## HSBP1 – Heat shock factor-binding protein 1 in Homo sapiens [O75506] (entries 1 to 250 of 501)

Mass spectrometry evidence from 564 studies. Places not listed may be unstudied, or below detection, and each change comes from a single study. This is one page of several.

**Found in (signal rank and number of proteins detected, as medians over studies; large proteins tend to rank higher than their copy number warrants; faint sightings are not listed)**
- HCC1937 cells — no. 370 of 4100 (1 study)
- BeWo b30 cells — no. 560 of 4000 (1 study)
- BT-20 cells — no. 560 of 4000 (1 study)
- iPSC-derived dopaminergic neurons — no. 1000 of 8800 (1 study)
- SK-N-BE(2)-C cells — no. 760 of 4700 (1 study)
- NT2 cells — no. 940 of 6100 (2 studies, 380 to 1500)
- double-positive cells — no. 920 of 5800 (1 study)
- glioblastoma primary cells — no. 690 of 3200 (1 study)
- iPSC-derived cardiomyocyte differentiation culture — no. 810 of 4400 (1 study)
- MDA-MB-415 cells — no. 790 of 4000 (1 study)
- RPE1 cells — no. 770 of 3800 (2 studies, 570 to 970)
- 143B cells — no. 850 of 4500 (1 study)
- telencephalic organoids — no. 970 of 5900 (1 study)
- stem cell-derived islets — no. 870 of 4700 (1 study)
- skin organoid epidermis — no. 1100 of 7100 (1 study)
- A375 cells — no. 1000 of 6000 (9 studies, middle half 650 to 2500)
- BEAS-2B cells — no. 950 of 5200 (2 studies, 900 to 1000)
- HEK293 Flp-In cells — no. 1300 of 8400 (1 study)
- neurons — no. 1100 of 5800 (1 study)
- left ventricle myocardium — no. 400 of 800 (1 study)
- germinal vesicle oocytes — no. 1100 of 6000 (1 study)
- mobilized peripheral blood CD34+ cells — no. 1400 of 8300 (1 study)
- iPSC-derived neurons — no. 1100 of 5600 (2 studies)
- H9 embryonic stem cells — no. 1000 of 4600 (1 study)
- Flp-In 293 cells — no. 1300 of 7700 (1 study)
- colon cancer cells — no. 1200 of 6100 (1 study)
- leukemic stem/progenitor cells — no. 1400 of 7800 (1 study)
- JHOC-5 cells — no. 1100 of 5100 (1 study)
- intestinal epithelial cell monolayers — no. 1200 of 5500 (1 study)
- Huh-7 Lunet cells — no. 840 of 2700 (1 study)
- air-liquid interface bronchial epithelial cultures (Homo sapiens with Rhinovirus C) — no. 730 of 1900 (1 study)
- synovial fibroblasts — no. 1100 of 4100 (2 studies, 660 to 1500)
- intestine — no. 820 of 2200 (1 study)
- bone marrow mesenchymal stromal cells — no. 1400 of 5800 (1 study)
- MCF-7 cells — no. 1200 of 4700 (19 studies, middle half 990 to 2600)
- AMO-1 cells — no. 1300 of 5300 (1 study)
- A549-ACE2 cells (Homo sapiens with Severe acute respiratory syndrome-related coronavirus) — no. 1400 of 5700 (1 study)
- LP-1 cells — no. 1700 of 8100 (1 study)
- SKOV3-IP1 cells — no. 1500 of 6300 (1 study)
- MRC-5 cells — no. 1300 of 4700 (2 studies, 1200 to 1400)
- cardiac endothelial cells — no. 1700 of 8400 (1 study)
- MFM223 and MDA-MB-231 cells — no. 1600 of 6900 (1 study)
- T47D cells — no. 1200 of 3700 (6 studies, 120 to 2700)
- MRC-5 cells (Homo sapiens with Simian adenovirus Y25 with Severe acute respiratory syndrome coronavirus 2) — no. 1500 of 5900 (1 study)
- pancreatic cancer cell lines — no. 1200 of 3500 (1 study)
- frontal lobe — no. 1100 of 3000 (1 study)
- cerebral organoids — no. 1600 of 6800 (3 studies, 880 to 2400)
- bone marrow mesenchymal progenitor cells — no. 1200 of 3500 (1 study)
- trophoblast stem cells — no. 1400 of 4400 (1 study)
- skin fibroblasts — no. 1400 of 4500 (3 studies, 920 to 2300)
- lung — no. 1800 of 7800 (2 studies, 1800 to 1900)
- pancreatic stellate cells — no. 1400 of 4200 (1 study)
- HGEK-16 gingival keratinocytes — no. 1200 of 3100 (1 study)
- LN-18 cells — no. 1000 of 2300 (1 study)
- HGEK-16 gingival keratinocytes (Homo sapiens with Aggregatibacter aphrophilus with Aggregatibacter actinomycetemcomitans) — no. 1200 of 3300 (1 study)
- BJ-5ta cells — no. 1700 of 6400 (1 study)
- neutrophils — no. 1200 of 2800 (3 studies, 920 to 1500)
- dermal fibroblasts — no. 1600 of 5400 (4 studies, 790 to 5500)
- keratinocytes — no. 1400 of 4000 (3 studies, 1200 to 2700)
- BJ fibroblasts — no. 1100 of 2500 (1 study)
- fibroblasts (Homo sapiens with Murine respirovirus) — no. 1900 of 7300 (1 study)
- Huh7 xenograft tumor (Homo sapiens with Mus musculus) — no. 1500 of 4400 (1 study)
- U2OS cells — no. 1600 of 5400 (15 studies, middle half 1300 to 2000)
- adipose-derived stem cells — no. 1200 of 3100 (1 study)
- Caki-1 cells — no. 1300 of 3400 (1 study)
- neural progenitor cells — no. 1900 of 7300 (3 studies, 830 to 3100)
- RCC4 cells — no. 1800 of 6300 (1 study)
- OPM-2 cells — no. 2000 of 8100 (1 study)
- thyroid gland — no. 1500 of 4100 (2 studies, 1400 to 1500)
- cholangiocytes — no. 2000 of 7500 (1 study)
- N/TERT keratinocytes — no. 1600 of 4700 (1 study)
- NCI-H1650 cells — no. 1300 of 3300 (1 study)
- VL-17A cells — no. 1800 of 6100 (1 study)
- epidermis of skin equivalent — no. 1400 of 3700 (1 study)
- A549-ACE2 cells — no. 1700 of 5400 (2 studies, 1200 to 2300)
- DLD-1 cells — no. 1900 of 6400 (4 studies, 1400 to 4400)
- HAP1 cells — no. 2000 of 6700 (6 studies, 950 to 5800)
- menstrual blood-derived mesenchymal stem cells — no. 850 of 1300 (1 study)
- NT2-D1 cells — no. 1700 of 4800 (1 study)
- HCT116 cells — no. 1800 of 5700 (25 studies, middle half 1500 to 3200)
- HFF-1 cells — no. 2100 of 7200 (2 studies, 1800 to 2300)
- A549-ACE2 cells (Homo sapiens with Severe acute respiratory syndrome coronavirus 2) — no. 1800 of 5400 (2 studies, 1300 to 2300)
- HFF-1 cells (Homo sapiens with Human betaherpesvirus 5) — no. 1800 of 5100 (1 study)
- GAMG cells — no. 2100 of 7000 (2 studies, 1700 to 2500)
- PC-3 cells — no. 2200 of 7500 (5 studies, 1900 to 2700)
- ERα-CALUX cells — no. 1700 of 4700 (1 study)
- H1975 cells — no. 1400 of 3000 (1 study)
- organotypic epidermis — no. 2100 of 6700 (1 study)
- NCI-H660 cells — no. 2500 of 9500 (1 study)
- KGN cells — no. 1600 of 4100 (3 studies, 920 to 2100)
- hESC-derived organoids — no. 2100 of 7200 (1 study)
- HFFF-TERT fibroblasts (Homo sapiens with human cytomegalovirus) — no. 1900 of 5800 (1 study)
- A549 cells (Homo sapiens with Simian adenovirus Y25 with Severe acute respiratory syndrome coronavirus 2) — no. 2000 of 6400 (1 study)
- HEK293T cells (Homo sapiens with Severe acute respiratory syndrome coronavirus 2) — no. 1900 of 5200 (1 study)
- HGEK-16 gingival keratinocytes (Homo sapiens with Aggregatibacter actinomycetemcomitans) — no. 1500 of 3300 (1 study)
- SK-BR-3 cells — no. 1700 of 4500 (2 studies, 1700 to 1800)
- blood outgrowth endothelial cells — no. 2400 of 8300 (1 study)
- frontal cortex — no. 1900 of 5100 (2 studies, 1400 to 2300)
- fibroblasts — no. 2200 of 7300 (3 studies, 1800 to 5200)
- Hs 766T cells — no. 1200 of 2100 (1 study)
- 22Rv1 cells — no. 1800 of 4400 (2 studies, 1600 to 1900)
- HGEK-16 gingival keratinocytes (Homo sapiens with Aggregatibacter aphrophilus) — no. 1500 of 3300 (1 study)
- K562 cells — no. 2000 of 5900 (10 studies, middle half 1600 to 3200)
- U-87 MG cells — no. 2400 of 7900 (2 studies, 1600 to 3100)
- iPSC-derived cardiomyocytes — no. 2100 of 6200 (5 studies, 870 to 3400)
- ACHN cells — no. 1600 of 3400 (1 study)
- CFPAC-1 cells — no. 1200 of 2100 (1 study)
- Huh7 cells — no. 2300 of 7300 (8 studies, middle half 1500 to 3200)
- H1688 cells — no. 1300 of 2200 (1 study)
- jejunal enteroids — no. 2200 of 6700 (1 study)
- iPSC-derived podocytes — no. 1600 of 3400 (1 study)
- cerebral cortex — no. 2000 of 5500 (2 studies, 1700 to 2400)
- urinary bladder — no. 1800 of 4600 (1 study)
- lentoid bodies — no. 2600 of 8700 (1 study)
- induced pluripotent stem cells — no. 2400 of 7800 (8 studies, middle half 1500 to 3700)
- EBC-1 cells — no. 2000 of 5000 (2 studies, 1600 to 2300)
- SK-OV-3 cells — no. 1500 of 2900 (3 studies, 560 to 1700)
- EA.hy926 cells — no. 2500 of 7900 (2 studies, 2400 to 2500)
- HUVEC — no. 2400 of 7500 (4 studies, 1100 to 3000)
- monocytes — no. 1500 of 3000 (1 study)
- HEK293T cells — no. 2000 of 4900 (23 studies, middle half 1200 to 2600)
- LM3 cells — no. 2000 of 5300 (1 study)
- enteroids — no. 2200 of 6300 (1 study)
- aortic endothelial cells — no. 2600 of 8600 (1 study)
- jejunal enterocytes — no. 2200 of 6200 (1 study)
- tumor interstitial fluid — no. 1300 of 2200 (1 study)
- colorectal cancer organoids — no. 2300 of 6200 (1 study)
- testis — no. 2200 of 5700 (1 study)
- GSC456 glioblastoma stem cells — no. 2400 of 7000 (1 study)
- HEK293 cells — no. 2300 of 6300 (22 studies, middle half 1500 to 3100)
- melanoma tumor — no. 1500 of 2700 (1 study)
- HSC-6 cells — no. 1700 of 3200 (1 study)
- HUVEC-CS cells — no. 2200 of 5900 (1 study)
- SUIT-2 cells — no. 1400 of 2300 (2 studies, 1200 to 1600)
- Caki-2 cells — no. 1700 of 3300 (1 study)
- Capan-2 cells — no. 1400 of 2300 (2 studies, 1300 to 1500)
- coronary artery smooth muscle cells — no. 1800 of 3600 (2 studies, 1600 to 1900)
- ovarian tumor — no. 2700 of 8100 (2 studies, 2600 to 2700)
- myoblasts — no. 1700 of 3400 (1 study)
- iPSC-derived myoblasts — no. 2200 of 5700 (1 study)
- ACH-3P cells — no. 1500 of 2600 (1 study)
- Jurkat cells — no. 2400 of 6400 (8 studies, middle half 2200 to 2600)
- A431/CCKBR cells — no. 1800 of 3500 (1 study)
- H460 cells — no. 2100 of 4800 (2 studies, 2000 to 2100)
- lung endothelial cells — no. 2700 of 8500 (1 study)
- middle temporal gyrus — no. 1700 of 3200 (1 study)
- liver endothelial cells — no. 2800 of 8400 (1 study)
- embryonic stem cells — no. 2700 of 8100 (4 studies, 1300 to 6100)
- pancreatic neuroendocrine neoplasm — no. 2500 of 7000 (1 study)
- esophageal epithelium — no. 1500 of 2500 (1 study)
- sensorimotor cortex — no. 1700 of 3200 (1 study)
- blastocyst — no. 2300 of 5800 (1 study)
- 2-cell embryo — no. 2400 of 6100 (1 study)
- HFFF-TERT fibroblasts (Homo sapiens with Vaccinia virus) — no. 2500 of 6900 (2 studies, 2300 to 2800)
- KURAMOCHI cells — no. 2200 of 5100 (1 study)
- LS174T cells — no. 1800 of 3500 (1 study)
- HFFF-TERT fibroblasts (Homo sapiens with Human betaherpesvirus 5) — no. 2500 of 7000 (2 studies, 2200 to 2900)
- HMC3 cells — no. 2700 of 8100 (2 studies, 1500 to 4000)
- myoblasts (Homo sapiens with Zika virus) — no. 1700 of 3300 (1 study)
- HFFF-TERT fibroblasts — no. 2500 of 6900 (2 studies, 2400 to 2600)
- 2102Ep cells — no. 1700 of 3200 (1 study)
- U251 cells — no. 2200 of 5400 (1 study)
- kidney endothelial cells — no. 2800 of 8500 (1 study)
- NB4 cells — no. 2100 of 4900 (2 studies, 1700 to 2600)
- cultured cancer cells — no. 2800 of 8300 (1 study)
- brain endothelial cells — no. 2800 of 8500 (1 study)
- neural stem cell spheroids — no. 1600 of 2600 (1 study)
- lymphoma cell lines — no. 3000 of 9100 (1 study)
- brain — no. 1900 of 3900 (2 studies, 1700 to 2200)
- ECRF24 cells — no. 1800 of 3300 (1 study)
- NCI-H2030 cells — no. 2200 of 5000 (1 study)
- SH-SY5Y cells — no. 2600 of 7100 (7 studies, 1400 to 4000)
- MCF10A cells — no. 2100 of 4400 (8 studies, middle half 1800 to 3200)
- ES-2 cells — no. 2200 of 4800 (1 study)
- honeycomb cyst airway — no. 1900 of 3500 (1 study)
- BT-474 cells — no. 2500 of 6100 (3 studies, 1500 to 2800)
- 786-O cells — no. 1500 of 2200 (1 study)
- iPS cells — no. 2000 of 3800 (4 studies, 1200 to 2100)
- umbilical vein endothelial cells — no. 2400 of 5600 (4 studies, 1800 to 3900)
- lung tumor — no. 2300 of 5300 (2 studies, 2200 to 2500)
- PL-21 cells — no. 2400 of 5700 (1 study)
- T24 cells — no. 2800 of 7700 (2 studies, 2400 to 3200)
- QBI-293 cells — no. 2700 of 7000 (1 study)
- SK-MEL-239 cells — no. 2200 of 4700 (1 study)
- Panc-1 cells — no. 2800 of 7800 (3 studies, 1800 to 3100)
- HK-2 cells (Homo sapiens with Severe acute respiratory syndrome coronavirus 2) — no. 2100 of 4300 (1 study)
- colorectal tumor — no. 2500 of 6100 (3 studies, 1500 to 2700)
- glioblastoma cells — no. 2700 of 6900 (2 studies, 1100 to 4300)
- Caco-2 cells — no. 2200 of 4700 (4 studies, 1300 to 3600)
- Tig120 fibroblasts — no. 1900 of 3500 (1 study)
- olfactory neuroepithelial cells — no. 1800 of 2900 (1 study)
- IMR-32 cells — no. 1900 of 3200 (1 study)
- LOUCY cells — no. 2000 of 3600 (1 study)
- HPAF-II cells — no. 1800 of 2700 (1 study)
- ML-2 cells — no. 2600 of 5800 (1 study)
- luminal progenitor cells — no. 2600 of 5800 (1 study)
- SUM159PT cells — no. 2600 of 6000 (4 studies, 1900 to 3300)
- HPDE cells — no. 1700 of 2500 (1 study)
- A549 cells (Homo sapiens with Human adenovirus C serotype 5) — no. 2500 of 5600 (1 study)
- skin — no. 2000 of 3400 (3 studies, 1100 to 2100)
- dental pulp stem cells — no. 2200 of 4400 (1 study)
- RPTEC/TERT1 cells — no. 1800 of 2700 (1 study)
- CCRF-CEM cells — no. 2100 of 3600 (1 study)
- RKO cells — no. 2800 of 6600 (4 studies, 1500 to 5000)
- colon organoids — no. 3000 of 7500 (1 study)
- granulosa cells — no. 2200 of 4000 (2 studies, 1800 to 2500)
- right atrium — no. 2500 of 5300 (1 study)
- jejunal mucosa — no. 2800 of 6400 (1 study)
- SW480 cells — no. 3000 of 7500 (4 studies, 1400 to 4900)
- colon goblet cells — no. 2900 of 6800 (1 study)
- Ewing sarcoma cells — no. 3000 of 7300 (1 study)
- left atrium — no. 2500 of 5300 (1 study)
- colon mucosa — no. 2000 of 3300 (3 studies, 1500 to 3100)
- CA1 region of hippocampus — no. 2500 of 5300 (1 study)
- mature monocyte-derived dendritic cells — no. 2200 of 3800 (1 study)
- mitral valve — no. 1900 of 3000 (1 study)
- cultured breast cell line — no. 2900 of 6900 (1 study)
- HEK293A cells — no. 2300 of 4400 (1 study)
- foreskin fibroblasts — no. 1900 of 3000 (3 studies, 1200 to 4400)
- induced neurons — no. 2800 of 6400 (3 studies, 1300 to 4000)
- low-density neutrophils — no. 2000 of 3200 (1 study)
- OMM2.5 cells — no. 2000 of 3400 (1 study)
- left ventricle — no. 2400 of 4700 (4 studies, 630 to 4100)
- endothelial colony forming cells — no. 3200 of 8300 (1 study)
- A549 cells — no. 2800 of 6300 (14 studies, middle half 2500 to 3400)
- SGBS preadipocytes — no. 1800 of 2600 (1 study)
- SK-N-BE(2) cells — no. 2700 of 5600 (1 study)
- kidney tubular epithelial cells — no. 3400 of 9200 (1 study)
- A673 cells — no. 2900 of 6300 (1 study)
- NCI-H929 cells — no. 3300 of 8500 (1 study)
- renal proximal tubular epithelial cells (Homo sapiens with BK polyomavirus) — no. 3100 of 7500 (1 study)
- 1BR3-hTERT cells — no. 3100 of 7400 (1 study)
- MOLT-4 cells — no. 2900 of 6100 (1 study)
- A-498 cells — no. 2700 of 5300 (2 studies, 1500 to 3800)
- bronchial epithelial cells (Homo sapiens with Severe acute respiratory syndrome-related coronavirus) — no. 2700 of 5400 (1 study)
- dermal microvascular endothelial cells — no. 3000 of 6700 (2 studies, 2400 to 3500)
- KG-1 cells — no. 2800 of 6000 (1 study)
- EOL-1 cells — no. 2800 of 5900 (1 study)
- medulloblastoma — no. 3200 of 7700 (2 studies, 2200 to 4300)
- HaCaT cells — no. 3100 of 7100 (4 studies, 1800 to 4500)
- KMS-34 cells — no. 2500 of 4700 (1 study)
- OVCAR-8 cells — no. 2900 of 6000 (1 study)
- renal proximal tubular epithelial cells — no. 3200 of 7500 (1 study)
- MD55A3 cells — no. 3300 of 7700 (1 study)
- head and neck squamous cell carcinoma tumor — no. 3600 of 9200 (1 study)
- 451Lu cells — no. 2300 of 4000 (1 study)
- SCC-25 cells — no. 2100 of 3300 (1 study)
- WaGa cells (Homo sapiens with Merkel cell polyomavirus) — no. 2400 of 4200 (1 study)
- mesenchymal stem cells — no. 3000 of 6300 (3 studies, 1900 to 5300)
- U937 cells — no. 2800 of 5800 (5 studies, 2200 to 4400)